Title: Fam136a Protein FAM136A, Mus musculus (entries 1 to 161 of 322)

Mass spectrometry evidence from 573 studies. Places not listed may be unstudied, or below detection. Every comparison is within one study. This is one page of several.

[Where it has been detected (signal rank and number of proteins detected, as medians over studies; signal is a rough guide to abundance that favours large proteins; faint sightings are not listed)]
- orthotopic ovarian tumor — rank 170 of 930 (1 study)
- hepatocytes — rank 500 of 5300 (4 studies, 290 to 1300)
- hepatoma cells — rank 640 of 8600 (1 study)
- pluripotent stem cells — rank 790 of 7000 (1 study)
- pancreatic cancer cells — rank 900 of 7100 (1 study)
- left ventricle — rank 770 of 4800 (5 studies, 530 to 1000)
- Y1 cells — rank 660 of 3400 (1 study)
- right ventricle — rank 790 of 4800 (4 studies, 740 to 2900)
- kidney tubules — rank 890 of 6100 (2 studies, 850 to 940)
- type II pneumocytes — rank 470 of 1600 (1 study)
- muscle-tendon junction — rank 690 of 3400 (1 study)
- spermatocytes — rank 1000 of 7000 (1 study)
- glomerulus — rank 1000 of 7400 (2 studies, 810 to 1300)
- large intestine — rank 1100 of 7300 (1 study)
- lung adenocarcinoma cells — rank 1000 of 5500 (1 study)
- heart left ventricle — rank 880 of 4200 (3 studies, 710 to 3400)
- intestine — rank 1200 of 7600 (3 studies, 770 to 1200)
- astrocytes — rank 1200 of 6200 (1 study)
- spermatogonia — rank 1200 of 5900 (2 studies, 720 to 1600)
- intestinal crypts — rank 990 of 4100 (1 study)
- KP-1 cells — rank 930 of 3600 (1 study)
- BMA3.1A7 cells — rank 1200 of 5500 (1 study)
- colon epithelium (Mus musculus with Citrobacter rodentium) — rank 1200 of 6300 (1 study)
- ovary — rank 1300 of 6900 (2 studies, 1200 to 1400)
- Neuro-2a cells — rank 1200 of 5500 (2 studies, 840 to 1500)
- primary hepatocytes — rank 1100 of 4900 (2 studies, 440 to 1800)
- gonadal adipose tissue — rank 1300 of 6400 (1 study)
- heart — rank 980 of 3700 (32 studies, middle half 640 to 1400)
- BV-2 cells — rank 1300 of 6000 (3 studies, 1200 to 1500)
- liver — rank 1200 of 4900 (80 studies, middle half 880 to 1600)
- kidney medullary cells — rank 1100 of 4200 (1 study)
- KPK cells — rank 1000 of 3700 (1 study)
- diaphragm — rank 1400 of 6100 (1 study)
- mIMCD-3 cells — rank 1200 of 5100 (2 studies, 1200 to 1300)
- neural progenitor cells — rank 1200 of 4600 (2 studies)
- intestinal epithelial cells — rank 1500 of 7300 (1 study)
- splenic red pulp macrophages — rank 1400 of 6400 (1 study)
- left atrium — rank 1300 of 5500 (1 study)
- renal proximal tubule cells — rank 810 of 2000 (1 study)
- head — rank 1400 of 5800 (1 study)
- striatum — rank 1300 of 5200 (6 studies, 900 to 2700)
- olfactory bulb — rank 1100 of 3600 (1 study)
- small intestine — rank 1500 of 6900 (1 study)
- thalamus — rank 1700 of 8800 (1 study)
- neocortex — rank 1300 of 5100 (1 study)
- colon epithelial cells — rank 1400 of 5800 (4 studies, 850 to 2000)
- Hoxb8-FL cells — rank 950 of 2600 (1 study)
- right atrium — rank 1400 of 5500 (1 study)
- Pfa1 cells — rank 1200 of 4100 (1 study)
- immortalized bone marrow-derived macrophages — rank 1300 of 4400 (5 studies, 1000 to 3400)
- IMG microglial cells — rank 1700 of 7700 (2 studies, 1500 to 2000)
- 3T3-L1 adipocytes — rank 930 of 2200 (1 study)
- heart infarct border zone — rank 1100 of 2900 (1 study)
- nucleus accumbens — rank 870 of 1900 (1 study)
- blood progenitor cells — rank 1800 of 8300 (1 study)
- circle of Willis — rank 1300 of 4000 (1 study)
- lens — rank 1100 of 3100 (2 studies, 920 to 1400)
- embryonic stem cells — rank 1500 of 5000 (23 studies, middle half 1300 to 1800)
- skeletal muscle fibers — rank 900 of 1800 (1 study)
- lymph node T cells — rank 1800 of 7000 (1 study)
- Purkinje cells — rank 1100 of 2600 (1 study)
- peritoneal macrophages — rank 1800 of 6800 (1 study)
- somites — rank 1900 of 7500 (1 study)
- retinal progenitor cells — rank 1500 of 4700 (1 study)
- prostate — rank 1200 of 3100 (2 studies, 920 to 1500)
- Hepa 1-6 cells — rank 1700 of 6100 (2 studies, 1600 to 1900)
- anterior presomitic mesoderm — rank 1900 of 7500 (1 study)
- RIL-175 cells — rank 970 of 1900 (1 study)
- gastruloids — rank 1600 of 5000 (1 study)
- intestinal organoids — rank 1500 of 4400 (2 studies, 1300 to 1700)
- J774A.1 cells — rank 1700 of 5900 (1 study)
- stomach — rank 2000 of 7700 (3 studies, 1200 to 2200)
- round spermatids — rank 1800 of 6100 (2 studies, 1500 to 2000)
- tendon — rank 1400 of 3600 (1 study)
- testis — rank 2000 of 7800 (4 studies, 1600 to 2500)
- C2C12 myotubes — rank 1400 of 3600 (3 studies, 930 to 1500)
- extensor digitorum longus muscle — rank 1400 of 3400 (2 studies, 930 to 1800)
- cortical neurons — rank 1800 of 5800 (6 studies, 1400 to 2900)
- embryonic cerebral cortex — rank 1900 of 6200 (2 studies, 1800 to 1900)
- cardiac outflow tract — rank 1900 of 6200 (1 study)
- reprogrammed hepatocytes — rank 1500 of 3800 (1 study)
- B16-F10 cells — rank 2100 of 7400 (1 study)
- E0771 cells — rank 1900 of 6000 (1 study)
- AML12 cells — rank 1500 of 4100 (3 studies, 1500 to 1700)
- flexor digitorum brevis muscle — rank 1000 of 1700 (1 study)
- posterior presomitic mesoderm — rank 2100 of 7400 (1 study)
- muscle — rank 1400 of 3500 (2 studies, 1400 to 1500)
- hematopoietic progenitor cells — rank 2000 of 6600 (1 study)
- brain — rank 1800 of 5300 (39 studies, middle half 1600 to 2000)
- NCU10K cells — rank 1500 of 3600 (1 study)
- brown adipose tissue — rank 1700 of 4700 (8 studies, middle half 1100 to 2000)
- neuroblastoma tumor — rank 2300 of 8200 (2 studies, 950 to 3600)
- dentate gyrus — rank 1600 of 3800 (2 studies, 1200 to 1900)
- liver sinusoidal endothelial cells — rank 2100 of 6500 (1 study)
- skeletal muscle — rank 1600 of 3700 (10 studies, middle half 1200 to 2300)
- cerebral cortex — rank 2000 of 5600 (12 studies, middle half 1700 to 2100)
- granulosa cells — rank 1500 of 3200 (1 study)
- spinal cord — rank 1600 of 3500 (3 studies, 1300 to 1800)
- kidney — rank 1900 of 5200 (19 studies, middle half 1600 to 2700)
- Paneth cells — rank 1800 of 4600 (1 study)
- cortico-hippocampal neurons — rank 1700 of 3800 (1 study)
- cerebellum — rank 2000 of 5500 (7 studies, 1300 to 4100)
- reticulocytes — rank 1400 of 2700 (1 study)
- hippocampus — rank 1800 of 4300 (32 studies, middle half 1200 to 2300)
- T cells — rank 2200 of 6100 (3 studies, 1500 to 2200)
- CD4+ T cells — rank 2300 of 7100 (7 studies, 1500 to 2800)
- cortex — rank 1400 of 2500 (3 studies, 1100 to 2300)
- neural stem cells — rank 1800 of 4000 (3 studies, 1500 to 4600)
- primary myoblasts — rank 2000 of 5000 (2 studies, 1900 to 2000)
- gastrocnemius muscle — rank 1800 of 4100 (3 studies, 1400 to 2600)
- jejunum — rank 2100 of 5400 (3 studies, 2000 to 3700)
- ventral tegmental area — rank 1600 of 3200 (1 study)
- cortical neurons (Mus musculus with West Nile virus) — rank 2000 of 4800 (1 study)
- B cells — rank 2200 of 6000 (3 studies, 1400 to 4800)
- brain endothelial cells — rank 2000 of 4900 (4 studies, 1500 to 2700)
- gonadal white adipocytes — rank 2500 of 7600 (1 study)
- spleen B cells — rank 2200 of 5900 (2 studies, 2000 to 2400)
- Ba/F3 cells — rank 2000 of 4900 (3 studies, 1400 to 2000)
- pancreas — rank 2500 of 7400 (2 studies, 2100 to 2800)
- quadriceps muscle — rank 1700 of 3700 (2 studies, 1000 to 2500)
- retina — rank 1900 of 4500 (8 studies, middle half 1300 to 2100)
- lung tumor — rank 2100 of 5500 (1 study)
- RAW264.7 cells — rank 2100 of 5300 (3 studies, 1600 to 2200)
- bone marrow-derived macrophages — rank 2300 of 6200 (8 studies, middle half 1600 to 2700)
- lung — rank 2300 of 6300 (13 studies, middle half 2000 to 3400)
- neural retina — rank 2300 of 6200 (2 studies, 2000 to 2600)
- epididymal white adipose tissue — rank 2000 of 4800 (3 studies, 1300 to 3400)
- embryo — rank 2100 of 5400 (2 studies, 1100 to 3200)
- Paneth cells (Mus musculus with Salmonella enterica) — rank 2000 of 4600 (1 study)
- soleus muscle — rank 1800 of 3500 (6 studies, 800 to 2600)
- sperm — rank 1900 of 4200 (3 studies, 1400 to 2200)
- Hoxb8 progenitor cells — rank 2100 of 4800 (1 study)
- rectus femoris muscle — rank 1600 of 2700 (1 study)
- tail tendon — rank 1500 of 2300 (1 study)
- colon — rank 2600 of 7500 (5 studies, 1400 to 3400)
- LLC cells — rank 2300 of 5500 (1 study)
- subcutaneous white adipose tissue — rank 2400 of 6100 (3 studies, 1500 to 3500)
- spleen — rank 2700 of 7800 (8 studies, middle half 1700 to 3700)
- preCFU-E bone marrow progenitors — rank 2100 of 4400 (1 study)
- macrophages — rank 2300 of 5500 (2 studies, 2200 to 2500)
- iKras PDAC cells — rank 2300 of 5100 (1 study)
- NIH-3T3 cells — rank 2200 of 4900 (7 studies, 1600 to 3100)
- cardiomyocytes — rank 2400 of 5800 (2 studies, 1700 to 3100)
- Hoxb8-derived macrophages — rank 2300 of 5100 (2 studies, 2100 to 2500)
- pancreatic cancer organoids — rank 2300 of 5100 (1 study)
- cortical cultures (Mus musculus with Human alphaherpesvirus 1) — rank 2100 of 4100 (1 study)
- bone marrow-derived dendritic cells — rank 1600 of 2600 (1 study)
- kidney glomerulus — rank 3000 of 8800 (1 study)
- small cell lung cancer cells — rank 2400 of 5700 (1 study)
- ML-1 cells — rank 2700 of 7000 (1 study)
- CD8+ T cells — rank 2700 of 6700 (11 studies, middle half 1800 to 3700)
- hypothalamus — rank 2000 of 3900 (7 studies, 1100 to 3600)
- Th2 cells — rank 2800 of 7200 (2 studies, 2200 to 3300)
- peritoneal exudate cells — rank 2300 of 4700 (1 study)
- embryonic fibroblasts — rank 2600 of 6400 (19 studies, middle half 2100 to 3400)
- fibroblasts — rank 2600 of 6400 (2 studies, 2200 to 3100)
- lung fibroblasts — rank 2800 of 7100 (1 study)
- cultured hippocampal neurons — rank 2200 of 4400 (1 study)
- prefrontal cortex — rank 2500 of 5600 (4 studies, 740 to 2900)
- corpus callosum — rank 2400 of 5100 (2 studies, 1700 to 3100)
- liver-recruited macrophages — rank 2300 of 4600 (1 study)